# At4g25730, FtsJ-like methyltransferase family protein, Arabidopsis thaliana

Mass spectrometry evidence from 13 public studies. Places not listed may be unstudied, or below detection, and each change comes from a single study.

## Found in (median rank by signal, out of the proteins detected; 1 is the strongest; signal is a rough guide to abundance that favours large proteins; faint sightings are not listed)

* whole plant	rank 3000 of 8500 (2 studies, 2400 to 3500)
* mature pollen	rank 2200 of 3700 (1 study)
* cultured cells	rank 2900 of 5100 (2 studies, 2400 to 3500)
* seedling	rank 3600 of 6100 (1 study)
* root	rank 4800 of 7300 (2 studies, 4500 to 5200)

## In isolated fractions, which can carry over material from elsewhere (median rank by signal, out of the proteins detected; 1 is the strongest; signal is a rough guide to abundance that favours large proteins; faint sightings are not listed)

* root, plasma membrane	rank 850 of 4800 (1 study)

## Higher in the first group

* phosphate vs phosphate-starved, in Arabidopsis thaliana suspension cell cultures: 5.7x (n=4)
* phosphite vs phosphate-starved, in Arabidopsis thaliana suspension cell cultures: 3.9x (n=4)
* ciaf1-1 mutant vs wild type Col-0, in leaves of mature rosette of Arabidopsis thaliana: 1.4x (n=2)

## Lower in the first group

* nitrogen starvation vs control with nitrogen, in Arabidopsis thaliana Col-0 plants: 9.5x (n=4)
* nitrogen starvation vs control with nitrogen, in atg5 knockout, in Arabidopsis thaliana plants: 40x (n=4)
* nitrogen starvation vs control with nitrogen, in atg8 nine-gene mutant, in Arabidopsis thaliana plants: 65x (n=4)

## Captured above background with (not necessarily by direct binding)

* VRN1-FLAG line #24 IP vs IP in wild type without the transgene, in anti-FLAG immunoprecipitates from crosslinked nuclei of Arabidopsis thaliana seedlings: 5.4x (n=2)
* VRN1-FLAG line #37 IP vs IP in wild type without the transgene, in anti-FLAG immunoprecipitates from crosslinked nuclei of Arabidopsis thaliana seedlings: 8.8x (n=2)
* ACINUS-TurboID vs TurboID-YFP control, in streptavidin pull-downs from 10-day-old Arabidopsis thaliana seedlings: 2.9x (n=3)
* SR45-TurboID vs TurboID-YFP control, in streptavidin pull-downs from 10-day-old Arabidopsis thaliana seedlings: 9.6x (n=3)
* RSB-TurboID pull-down vs YFP-TurboID control, in streptavidin pull-downs from biotin-treated Arabidopsis thaliana seedlings expressing TurboID fusions: 6.5x (n=3)